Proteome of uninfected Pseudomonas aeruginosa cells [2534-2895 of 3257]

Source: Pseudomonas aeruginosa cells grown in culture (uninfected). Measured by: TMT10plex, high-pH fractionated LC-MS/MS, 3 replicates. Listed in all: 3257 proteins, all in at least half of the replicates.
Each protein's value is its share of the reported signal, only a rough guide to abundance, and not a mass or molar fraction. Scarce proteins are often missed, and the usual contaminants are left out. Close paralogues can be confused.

PHIKZ123 (Q8SD39): 9.5 ppm; Putative 3-methyladenine DNA glycosylase (PA4010): 9.5 ppm; DUF2804 domain-containing protein (PA0855): 9.5 ppm; Transcriptional regulator np20 (np20): 9.5 ppm; Type III secretion protein PcrV (pcrV): 9.5 ppm; MaoC-like domain-containing protein (PA4788): 9.4 ppm; Regulator of liu genes (liuR): 9.4 ppm; DgcA, Dimethylglycine catabolism (dgcA): 9.4 ppm; Type VI secretion system membrane subunit TssM (PA1669): 9.3 ppm; Multiple virulence factor regulator MvfR (mvfR): 9.3 ppm; MacB_PCD domain-containing protein (PA0072): 9.3 ppm; Putative quercetin 2,3-dioxygenase PA1205 (PA1205): 9.3 ppm; Tli4_C domain-containing protein (PA1509): 9.3 ppm; Probable 3-hydroxyacyl-CoA dehydrogenase (PA5188): 9.3 ppm; Amino acid ABC transporter membrane protein (PA1340): 9.3 ppm; Probable transcriptional regulator (PA2834): 9.2 ppm; NalC (nalC): 9.2 ppm; Probable transcriptional regulator (PA2115): 9.2 ppm; Oxidoreductase (PA5149): 9.2 ppm; Amino acid ABC transporter membrane protein (PA1341): 9.2 ppm; Probable transcriptional regulator (PA2551): 9.2 ppm; Probable transcriptional regulator (PA1290): 9.2 ppm; Lipoprotein (PA1398): 9.2 ppm; Probable GABA permease (bauD): 9.2 ppm; ABC transporter substrate-binding protein (PA2328): 9.1 ppm; AmpG (ampG): 9.1 ppm; DUF1615 domain-containing protein (PA2695): 9.1 ppm; ParB domain-containing protein (PA0549): 9.1 ppm; Acyl-CoA thioesterase (PA2801): 9.1 ppm.
PHIKZ246.1 (L7SZ35): 9.1 ppm; dTTP/UTP pyrophosphatase (PA4478): 9.1 ppm; Probable AMP-binding enzyme (PA2555): 9.1 ppm; DUF2756 domain-containing protein (PA2816): 9.1 ppm; Probable transcriptional regulator (PA3260): 9.1 ppm; Hydrolase_4 domain-containing protein (PA0308): 9 ppm; TerC family protein (PA2549): 9 ppm; RING-type E3 ubiquitin transferase (PA4368): 9 ppm; Probable HIT family protein (PA0656): 9 ppm; Transcriptional regulator (PA1994): 9 ppm; DUF2509 family protein (PA3016): 9 ppm; Signal peptide protein (PA2792): 8.9 ppm; Tungstate/molybdate/chromate-binding protein ModA (modA): 8.9 ppm; DUF1722 domain-containing protein (PA4658): 8.9 ppm; PHIKZ031 (Q8SDD1): 8.9 ppm; Iron-containing redox enzyme family protein (PA5220): 8.9 ppm; TIGR01777 family protein (PA4656): 8.9 ppm; Probable NAD(P)H dehydrogenase (PA1225): 8.8 ppm; PA-I galactophilic lectin (lecA): 8.8 ppm; Probable peptidyl-prolyl cis-trans isomerase, PpiC-type (PA3871): 8.8 ppm; acidPPc domain-containing protein (PA4011): 8.8 ppm; DUF3329 domain-containing protein (PA2538): 8.8 ppm; Virginiamycin B lyase (PA0468): 8.8 ppm; DUF2868 domain-containing protein (PA0345): 8.7 ppm; Probable transcriptional regulator (PA0367): 8.7 ppm; ABC transporter ATP-binding protein (PA3009): 8.7 ppm; Probable aminotransferase (PA3759): 8.7 ppm; UPF0114 protein PA4574 (PA4574): 8.7 ppm; Potential phenazine-modifying enzyme (phzH): 8.7 ppm.
Probable transcriptional regulator (PA1663): 8.7 ppm; Pyoverdine biosynthesis protein PvdE (pvdE): 8.7 ppm; DUF1285 domain-containing protein (PA2954): 8.7 ppm; Uncharacterized protein PA4490 (PA4490): 8.6 ppm; Probable methylesterase (chpB): 8.6 ppm; Probable oxidoreductase (PA1500): 8.6 ppm; Sugar fermentation stimulation protein homolog (sfsA): 8.6 ppm; SLT_4 domain-containing protein (PA2230): 8.6 ppm; Phosphate regulon transcriptional regulatory protein PhoB (phoB): 8.6 ppm; Histidine kinase (PA1158): 8.6 ppm; Phospholipase D family protein (PA5310): 8.6 ppm; Type II secretion system protein M (xcpZ): 8.5 ppm; NAD(P)(+) glycohydrolase toxin Tse6 (tse6): 8.5 ppm; DSBA domain-containing protein (PA0859): 8.5 ppm; Protein-glutamate methylesterase/protein-glutamine glutaminase 3 (cheB3): 8.5 ppm; DUF998 domain-containing protein (PA0064): 8.5 ppm; GST N-terminal domain-containing protein (PA0467): 8.4 ppm; Enkurin domain-containing protein (PA4291): 8.4 ppm; Probable bacteriophage protein (PA0620): 8.4 ppm; Radical SAM core domain-containing protein (PA2956): 8.4 ppm; C4-dicarboxylate TRAP transporter small permease protein DctQ (dctQ): 8.4 ppm; Probable transcriptional regulator (PA0533): 8.4 ppm; Multidrug transporter (PA3881): 8.4 ppm; Probable transcriptional regulator (PA0436): 8.4 ppm; NodB homology domain-containing protein (PA1517): 8.4 ppm; Exotoxin A regulatory protein (toxR): 8.4 ppm; HTH cro/C1-type domain-containing protein (PA1263): 8.3 ppm; Probable NADH dehydrogenase (PA1056): 8.3 ppm; Pyrrole-2-carboxylic acid decarboxylase (hudA): 8.3 ppm.
Small-conductance mechanosensitive channel (PA5121): 8.3 ppm; DUF2290 domain-containing protein (PA1371): 8.3 ppm; PHIKZ163 (Q8SCZ9): 8.3 ppm; Glutamyl-Q tRNA(Asp) synthetase (gluQ): 8.3 ppm; Lactamase_B domain-containing protein (PA4200): 8.2 ppm; Glutaredoxin (grx): 8.2 ppm; Methyltransf_25 domain-containing protein (PA2454): 8.2 ppm; Phosphorylcholine phosphatase (pchP): 8.1 ppm; Probable AMP-binding enzyme (PA2557): 8.1 ppm; Na+/H+ antiporter subunit E (PA1057): 8.1 ppm; Probable transporter (PA4218): 8.1 ppm; Lipoprotein (PA2761): 8.1 ppm; DUF2292 domain-containing protein (PA0284): 8.1 ppm; 5-formyltetrahydrofolate cyclo-ligase (PA5228): 8.1 ppm; Type VI secretion system-associated protein TagF (PA0076): 8.1 ppm; Probable ATP-binding component of ABC transporter (PA2408): 8 ppm; DNA-binding protein (PA0068): 8 ppm; GDP-6-deoxy-D-mannose reductase (rmd): 8 ppm; RNA 3'-terminal phosphate cyclase (rtcA): 8 ppm; Probable transcriptional regulator (PA1285): 8 ppm; Probable transcriptional regulator (PA0784): 8 ppm; Alpha-E domain-containing protein (PA4927): 7.9 ppm; Protein kinase domain-containing protein (PA2502): 7.9 ppm; Probable enoyl-CoA hydratase/isomerase (PA1240): 7.9 ppm; Adenylate cyclase (cyaA): 7.9 ppm; Probable glutathione S-transferase (PA1890): 7.9 ppm; Molybdenum import ATP-binding protein ModC (modC): 7.9 ppm; Sensor protein kinase FleS (fleS): 7.9 ppm; Acyl-homoserine lactone acylase PvdQ (pvdQ): 7.8 ppm.
Tetratricopeptide repeat protein (PA4326): 7.8 ppm; 5-hydroxyisourate hydrolase (PA1518): 7.8 ppm; Probable transcriptional regulator (PA2449): 7.8 ppm; HTH marR-type domain-containing protein (PA2736): 7.8 ppm; Thiolase_C domain-containing protein (PA1016): 7.8 ppm; Probable bacteriophage protein (PA0618): 7.8 ppm; Aliphatic amidase regulator (amiR): 7.8 ppm; Phospho-2-dehydro-3-deoxyheptonate aldolase (PA2943): 7.8 ppm; AB hydrolase-1 domain-containing protein (PA3238): 7.8 ppm; Protease inhibitor (PA1117): 7.8 ppm; Ureidoglycolate lyase (allA): 7.7 ppm; CifR (cifR): 7.7 ppm; Peptidase C13 (PA4016): 7.7 ppm; Probable transcriptional regulator (PA1630): 7.7 ppm; Probable short-chain dehydrogenase (PA0658): 7.7 ppm; NTP_transf_3 domain-containing protein (PA1090): 7.6 ppm; Probable transcriptional regulator (PA1309): 7.6 ppm; Probable hydrolytic enzyme (PA3053): 7.6 ppm; Putative virulence-regulating protein PA2146 (PA2146): 7.6 ppm; Probable N-acetyltransferase (PA0478): 7.6 ppm; SMI1/KNR4 family protein (PA0569): 7.6 ppm; Class I SAM-dependent methyltransferase (PA1040): 7.5 ppm; UPF0260 protein PA1299 (PA1299): 7.5 ppm; Cofac_haem_bdg domain-containing protein (PA4705): 7.5 ppm; Sulfatase domain-containing protein (PA1115): 7.5 ppm; TIGR04222 domain-containing membrane protein (PA5273): 7.4 ppm; Probable transcriptional regulator (PA2032): 7.4 ppm; DUF2780 domain-containing protein (PA0460): 7.4 ppm; Probable transcriptional regulator (PA2802): 7.4 ppm.
Outer membrane lipoprotein (PA3317): 7.4 ppm; Probable transcriptional regulator (PA3034): 7.4 ppm; Inner membrane protein YqjK (PA3042): 7.4 ppm; Lipoprotein (PA5404): 7.4 ppm; Probable acetyltransferase (PA3157): 7.3 ppm; HTH-type transcriptional regulator TrpI (trpI): 7.3 ppm; DUF2845 domain-containing protein (PA4736): 7.3 ppm; Probable transcriptional regulator (PA3135): 7.3 ppm; POTRA domain-containing protein (PA4624): 7.3 ppm; DUF3203 domain-containing protein (PA2021): 7.2 ppm; Respiratory nitrate reductase delta chain (narJ): 7.2 ppm; AmbC (ambC): 7.2 ppm; Catalase domain-containing protein (PA1940): 7.2 ppm; Probable sodium/hydrogen antiporter (PA3660): 7.2 ppm; DUF2783 domain-containing protein (PA5269): 7.2 ppm; Rrf2 family transcriptional regulator (PA4169): 7.1 ppm; Hydrogenobyrinate a,c-diamide synthase (cobB): 7.1 ppm; DNA polymerase (polB): 7.1 ppm; Probable transcriptional regulator (PA3398): 7.1 ppm; GP-PDE domain-containing protein (PA4792): 7.1 ppm; UPF0125 protein PA4766 (PA4766): 7.1 ppm; Isocitrate dehydrogenase kinase/phosphatase (aceK): 7 ppm; Tricarboxylic transport membrane protein (PA0754): 7 ppm; Probable transcriptional regulator (PA1269): 7 ppm; Xanthine dehydrogenase (xdhB): 7 ppm; DNA-directed RNA polymerase (Q8SD89): 7 ppm; Histidine kinase (PA1336): 7 ppm; UPF0033 domain-containing protein (PA1006): 7 ppm; Metal-binding protein (PA4714): 7 ppm.
Probable ATP-binding component of ABC transporter (PA1425): 7 ppm; Probable carbohydrate kinase (PA1487): 6.9 ppm; WHy domain-containing protein (PA1035): 6.9 ppm; Protein-arginine rhamnosyltransferase (earP): 6.9 ppm; Probable short-chain dehydrogenase (PA3427): 6.9 ppm; Endoribonuclease YbeY (ybeY): 6.9 ppm; Transcriptional regulator DauR (dauR): 6.8 ppm; tRNA threonylcarbamoyladenosine biosynthesis protein TsaE (PA4948): 6.8 ppm; Probable permease of ABC transporter (PA5230): 6.8 ppm; Histidine kinase (PA2824): 6.8 ppm; PHIKZ203 (Q8SCV9): 6.8 ppm; Probable Resistance-Nodulation-Cell Division (RND) efflux membrane fusion protein (PA3677): 6.7 ppm; NlpC/P60 domain-containing protein (PA1198): 6.7 ppm; Peptidoglycan hydrolase gp181 (Q8SCY1): 6.7 ppm; Putative quercetin 2,3-dioxygenase PA3240 (PA3240): 6.7 ppm; ABC transporter substrate-binding protein (PA3250): 6.7 ppm; Protein TusC homolog (tusC): 6.7 ppm; Cell division protein FtsL (ftsL): 6.6 ppm; DLH domain-containing protein (PA1166): 6.6 ppm; ABC_transp_aux domain-containing protein (PA3670): 6.6 ppm; PHIKZ209 (Q8SCV3): 6.6 ppm; Phosphatidate cytidylyltransferase (cdsA): 6.5 ppm; DUF502 domain-containing protein (PA5151): 6.5 ppm; Biosynthetic peptidoglycan transglycosylase (mtgA): 6.5 ppm; PhzF family phenazine biosynthesis protein (PA1367): 6.5 ppm; Probable oxidoreductase (PA4361): 6.4 ppm; GTP 3',8-cyclase 2 (moaA2): 6.4 ppm; Type VI secretion system baseplate subunit TssG (PA0089): 6.4 ppm; Peptidyl-prolyl cis-trans isomerase C1 (ppiC1): 6.4 ppm.
HAD family hydrolase (PA3941): 6.4 ppm; Fe/B12 periplasmic-binding domain-containing protein (PA2913): 6.4 ppm; Probable transcriptional regulator (PA1859): 6.4 ppm; Conserved membrane protein (PA1963): 6.4 ppm; Glutathione S-transferase (PA1466): 6.3 ppm; Cobalt-precorrin-6A reductase (PA2909): 6.3 ppm; Uncharacterized Nudix hydrolase PA4841 (PA4841): 6.3 ppm; Protease PfpI (pfpI): 6.3 ppm; PHIKZ261 (Q8SCQ1): 6.3 ppm; Type 3 secretion system chaperone PscE (pscE): 6.3 ppm; Ethanolamine ammonia-lyase large subunit (eutB): 6.3 ppm; Probable transcriptional regulator (PA2028): 6.3 ppm; Probable permease of ABC transporter (PA5154): 6.3 ppm; PHIKZ026 (Q8SDD6): 6.2 ppm; Probable short-chain dehydrogenase (PA1649): 6.2 ppm; Integration host factor subunit beta (ihfB): 6.2 ppm; Histidine kinase (PA3206): 6.2 ppm; ABC subunit of A-band LPS efflux transporter (wzt): 6.2 ppm; Nitroreductase domain-containing protein (PA1274): 6.1 ppm; SnoaL-like domain-containing protein (PA1817): 6.1 ppm; Molybdenum cofactor guanylyltransferase (mobA): 6.1 ppm; DctA-YdbH domain-containing protein (PA5307): 6.1 ppm; VWFA domain-containing protein (PA3074): 6.1 ppm; Metal-dependent hydrolase (PA0830): 6.1 ppm; CMD domain-containing protein (PA4486): 6.1 ppm; LysM domain-containing protein (PA4924): 6 ppm; Probable solute-binding protein (PA1811): 6 ppm; Probable transcriptional regulator (PA3778): 6 ppm; PHIKZ051 (Q8SDB1): 6 ppm.
Probable transcriptional regulator (PA2299): 6 ppm; 2-amino-4-hydroxy-6-hydroxymethyldihydropteridine pyrophosphokinase (folK): 5.9 ppm; Probable transcriptional regulator (PA0207): 5.9 ppm; Polyribonucleotide nucleotidyltransferase (PA3962): 5.9 ppm; Probable hemin degrading factor (PA4709): 5.8 ppm; HlyC/CorC family transporter (PA3748): 5.8 ppm; 4HBT domain-containing protein (PA4830): 5.7 ppm; Methyl-accepting chemotaxis protein CtpL (ctpL): 5.7 ppm; Peptidase (PA1733): 5.7 ppm; Tetraacyldisaccharide 4'-kinase (lpxK): 5.7 ppm; Nudix hydrolase domain-containing protein (PA3755): 5.7 ppm; O-antigen ligase (waaL): 5.7 ppm; DUF5348 domain-containing protein (PA0568): 5.7 ppm; Probable transcriptional regulator (PA4787): 5.7 ppm; Probable transcriptional regulator (PA2332): 5.7 ppm; Glutathione S-transferase family protein (PA3855): 5.7 ppm; Probable transcriptional regulator (PA3458): 5.7 ppm; TonB-dependent receptor (PA1613): 5.7 ppm; Transposase (PA0979): 5.7 ppm; Anti-sigma factor SbrR (PA2895): 5.6 ppm; DUF4870 domain-containing protein (PA5333): 5.6 ppm; Cytochrome P450 (PA3331): 5.6 ppm; Beta-ketoadipate enol-lactone hydrolase (pcaD): 5.6 ppm; Probable transcriptional regulator (PA2281): 5.6 ppm; Phage tail assembly protein (PA0624): 5.5 ppm; RNA polymerase sigma factor RpoH (rpoH): 5.5 ppm; AB hydrolase-1 domain-containing protein (poxA): 5.5 ppm; CsaA protein (csaA): 5.5 ppm; Nucleotidyltransferase (PA4584): 5.5 ppm.
DUF2599 domain-containing protein (PA1914): 5.5 ppm; Probable transcriptional regulator (PA4906): 5.5 ppm; Beta-ketoadipyl-CoA thiolase (pcaF): 5.4 ppm; DUF72 domain-containing protein (PA3683): 5.4 ppm; Large ribosomal subunit protein bL31B (rpmE2): 5.4 ppm; Sel1 repeat family protein (PA4516): 5.4 ppm; Pyr_redox_2 domain-containing protein (PA2691): 5.4 ppm; Alkaline protease secretion ATP-binding protein AprD (aprD): 5.4 ppm; Exodeoxyribonuclease 7 small subunit (xseB): 5.4 ppm; Probable short-chain dehydrogenase (PA3883): 5.4 ppm; Probable transcriptional regulator (PA1315): 5.4 ppm; ATP-dependent dethiobiotin synthetase BioD (bioD): 5.4 ppm; DUF3530 family protein (PA0599): 5.3 ppm; DUF1788 domain-containing protein (PA4535): 5.3 ppm; Beta-lactamase expression regulator AmpD (ampD): 5.3 ppm; Probable hydrolase (PA3226): 5.3 ppm; Cyclic-guanylate-specific phosphodiesterase (PA3825): 5.3 ppm; Probable transcriptional regulator (PA0272): 5.2 ppm; Probable transcriptional regulator (PA1627): 5.2 ppm; PvdN (pvdN): 5.2 ppm; PHIKZ115.2 (L7SZ11): 5.2 ppm; 5-methyltetrahydropteroyltriglutamate--homocysteine methyltransferase (metE): 5.2 ppm; Transcriptional regulator (PA0922): 5.2 ppm; RcpA (rcpA): 5.2 ppm; Toxin protein Tse4 (tse4): 5.2 ppm; Probable sigma-70 factor, ECF subfamily (PA2896): 5.2 ppm; Alpha-ribazole phosphatase (PA1280): 5.2 ppm; DUF4234 domain-containing protein (PA1126): 5.2 ppm; Tail assembly chaperone (PA0634): 5.2 ppm.
Probable chemotaxis transducer (PA1251): 5.2 ppm; (Na+)-NQR maturation NqrM (PA2992): 5.1 ppm; PHIKZ180 (Q8SCY2): 5.1 ppm; Probable phospholipase (PA4339): 5.1 ppm; Denitrification regulatory protein NirQ (nirQ): 5.1 ppm; Lactamase_B domain-containing protein (PA4348): 5.1 ppm; Pentapeptide repeat-containing protein (PA2461): 5.1 ppm; PHIKZ085 (Q8SD77): 5.1 ppm; Methyltranfer_dom domain-containing protein (PA1088): 5 ppm; tRNA 5-carboxymethoxyuridine methyltransferase (cmoM): 5 ppm; Tyrosine specific protein phosphatases domain-containing protein (PA2539): 5 ppm; Probable short-chain dehydrogenase (PA1470): 5 ppm; Probable thiosulfate sulfurtransferase (PA2603): 5 ppm; Probable transcriptional regulator (PA4902): 5 ppm; Polyamine transport protein PotH (spuG): 5 ppm; Urease subunit alpha (ureC): 5 ppm; Probable transcriptional regulator (PA0535): 5 ppm; DUF6436 domain-containing protein (PA0307): 4.9 ppm; Immunomodulating metalloprotease (impA): 4.9 ppm; Transcriptional regulatory protein GltR (gltR): 4.9 ppm; TNase-like domain-containing protein (PA2750): 4.9 ppm; Glycosyltransferase WbpY (wbpY): 4.9 ppm; Transcriptional regulator AguR (aguR): 4.9 ppm; PALP domain-containing protein (PA0851): 4.9 ppm; Methyltransf_11 domain-containing protein (PA2679): 4.8 ppm; Peptidase_M23 domain-containing protein (PA5551): 4.8 ppm; Probable two-component response regulator (PA0756): 4.8 ppm; BfiR (bfiR): 4.8 ppm; Esterase TesA (tesA): 4.8 ppm.
6-carboxy-5,6,7,8-tetrahydropterin synthase (PA2666): 4.8 ppm; HTH hxlR-type domain-containing protein (PA1607): 4.8 ppm; Probable major facilitator superfamily (MFS) transporter (PA4622): 4.8 ppm; Probable two-component response regulator (PA3077): 4.8 ppm; UPF0178 protein PA5247 (PA5247): 4.8 ppm; Class I SAM-dependent methyltransferase (PA1860): 4.8 ppm; ATPase (PA2117): 4.8 ppm; Polyamine transport protein PotB (potB): 4.8 ppm; Probable 2-hydroxyacid dehydrogenase (PA2263): 4.7 ppm; PHIKZ166 (Q8SCZ6): 4.7 ppm; Probable transcriptional regulator (PA5179): 4.7 ppm; DAO domain-containing protein (PA5145): 4.7 ppm; MAPEG family protein (PA0540): 4.7 ppm; Outer membrane protein OprJ (oprJ): 4.7 ppm; Probable transcriptional regulator (PA1142): 4.7 ppm; PHIKZ094 (Q8SD68): 4.7 ppm; (R)-3-hydroxydecanoyl-ACP:CoA transacylase (phaG): 4.7 ppm; Probable choline transporter (PA3933): 4.7 ppm; Probable acyl-CoA thiolase (PA1736): 4.7 ppm; Probable two-component response regulator (PA4032): 4.7 ppm; Probable N-acetylglucosamine-6-phosphate deacetylase (PA3758): 4.7 ppm; Probable secretion protein (PA3136): 4.7 ppm; PHIKZ241 (Q8SCS1): 4.6 ppm; Intermembrane phospholipid transport system permease protein MlaE (PA3211): 4.6 ppm; Aminotran_5 domain-containing protein (PA2958): 4.6 ppm; UPF0162 protein PA3419 (PA3419): 4.6 ppm; PHIKZ242 (Q8SCS0): 4.6 ppm; Small-conductance mechanosensitive channel (PA4925): 4.6 ppm; Isoleucyl-tRNA synthetase (PA2049): 4.6 ppm.
PBPb domain-containing protein (PA1604): 4.6 ppm; PilZ domain-containing protein (PA0012): 4.6 ppm; Probable acetyltransferase (PA3460): 4.6 ppm; 3'-phosphate/5'-hydroxy nucleic acid ligase (PA5471): 4.5 ppm; Peptide ABC transporter permease (PA4065): 4.5 ppm; Pyoverdine synthetase F (pvdF): 4.5 ppm; Probable Resistance-Nodulation-Cell Division (RND) efflux transporter (PA2526): 4.5 ppm; Aminopeptidase (PA0063): 4.5 ppm; Flagellar biosynthesis protein FlhF (flhF): 4.5 ppm; Histone acetyltransferase HPA2 (PA2632): 4.5 ppm; Pesticin domain-containing protein (PA2223): 4.5 ppm; Probable amino acid permease (PA2041): 4.5 ppm; Carboxymethylenebutenolidase (PA2682): 4.4 ppm; SiaC domain-containing protein (PA0170): 4.4 ppm.